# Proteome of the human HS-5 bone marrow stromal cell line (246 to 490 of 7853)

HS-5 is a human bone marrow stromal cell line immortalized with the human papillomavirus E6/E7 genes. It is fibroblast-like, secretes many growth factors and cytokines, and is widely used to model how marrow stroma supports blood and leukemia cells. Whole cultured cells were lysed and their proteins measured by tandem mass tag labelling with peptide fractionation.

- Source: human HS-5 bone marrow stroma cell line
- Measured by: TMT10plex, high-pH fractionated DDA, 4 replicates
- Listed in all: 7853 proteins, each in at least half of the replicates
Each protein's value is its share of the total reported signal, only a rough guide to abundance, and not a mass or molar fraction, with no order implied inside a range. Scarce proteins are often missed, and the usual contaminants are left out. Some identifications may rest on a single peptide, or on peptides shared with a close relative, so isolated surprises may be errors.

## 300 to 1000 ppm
ABCF1; ACADVL; ACIN1; ACO2; ACTR2; ADAR; AKR1B1; ALDH18A1; ALDH1L2.
AP3B1; AP3D1; ARCN1; ASCC3; ATIC; ATP1A1; ATP5F1B; ATP5F1C; ATP6V1A.
ATP6V1B2; BCAP29; BCAP31; BCLAF1; BOD1L1; BZW1; CAD; CALM1; CAPN1.
CAPN2; CAVIN1; CCDC88A; CD44; CD63; CDC42BPB; CENPF; CEP170; CES1.
CHD4; CLIC1; CMAS; CNN2; CNOT1; COL1A2; COL6A1; COPG1; CSE1L.
CSPG4; CSRP1; CTNNA1; CTNNB1; CTSD; CUL1; DARS1; DCTN2; DDB1.
DDOST; DDX21; DDX46; DDX5; DHX29; DIAPH1; DNAJC13; DNAJC7; DNM1L.
DNMT1; DOCK10; DOCK7; DPYSL2; ECPAS; EIF3B; EIF3G; EIF4A1; EIF4B.
EIF4G2; EPB41L2; ESYT1; EZR; FAM114A1; FARSB; FBN1; FERMT2; FH.
FHL2; FKBP4; FKBP9; FSCN1; FUBP1; GALNT2; GART; GBE1; GCC2.
GFPT1; GLUD1; GMPS; GOLGA3; GOT2; H1-4; HADHB; HECTD1; HEXB.
HNRNPA3; HNRNPD; HNRNPL; HNRNPUL1; HP1BP3; HSD17B4; HSPA1B; HSPE1; IFI16.
IKBIP; ILF3; ILK; IMPDH2; ITGA3; ITGAV; KARS1; KHSRP; KLC1.
KPNB1; LAP3; LIMCH1; LIMS1; LRRFIP1; LUZP1; MAGED2; MCM3; MCM6.
MDH1; MPRIP; MTREX; MYBBP1A; MYL6; MYO1E; MYO5A; MYO6; MYO9B.
NAA15; NAMPT; NASP; NCKAP1; NEXN; NIBAN1; NIBAN2; NME1; NSF.
NUDC; NUP205; NUP93; OPA1; P4HA1; P4HA2; PABPC1; PALLD; PALM2AKAP2.
PAPSS2; PARP1; PARP4; PDCD11; PGM2; PGM3; PLAA; PML; POLR2A.
PPP2R1A; PRKCSH; PRPF6; PRRC2C; PSMA3; PSMA4; PSMC1; PSMC2; PSMC3.
PSMD12; PSMD3; PSMD6; PUF60; PYGB; PYGL; QARS1; RAB7A; RDX.
RECQL; RNH1; ROCK1; ROCK2; RPL10; RPL13; RPL15; RPL24; RPL7.
RPL7A; RPS16; RPS19; RPS6; RPS7; RSL1D1; RUVBL2; SBDS; SEC24D.
SEPTIN9; SERBP1; SF3B2; SF3B3; SKIC3; SLC25A3; SLK; SMC4; SMCHD1.
SPART; SRP72; SRPRA; SRRT; SSB; SYNCRIP; TAF15; TARS1; TCOF1.
THBS1; TJP1; TJP2; TMF1; TOMM70; TOP1; TOP2A; TP53BP1; TPM2.
TPP2; TPT1; TRIM28; TRIO; TUFM; TXN; UACA; UBA2; UBA6.
UGP2; USP14; USP5; USP7; VARS1; VDAC1; VDAC2; VPS13C; XPO1.
YWHAG; ZC3H15.